Title: dgt2 – Deoxyguanosinetriphosphate triphosphohydrolase-like protein in Pseudomonas aeruginosa [Q9HZG5]

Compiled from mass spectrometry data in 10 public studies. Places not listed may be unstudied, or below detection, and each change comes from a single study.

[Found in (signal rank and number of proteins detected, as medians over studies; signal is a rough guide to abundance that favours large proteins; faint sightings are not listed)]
- cultured cells (Pseudomonas aeruginosa with Pseudomonas phage WCHPA-P1) | no. 1400 of 3400 (1 study)
- cultured cells | no. 1400 of 3100 (8 studies, middle half 1200 to 1900)
- cultured cells (Pseudomonas aeruginosa with Pseudomonas phage phiKZ) | no. 1600 of 3000 (2 studies, 1500 to 1600)

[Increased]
- Pseudomonas aeruginosa cultured in LB medium to early stationary phase; oxaborole-resistant mutant 7 vs wild type: 1.5× (n=4)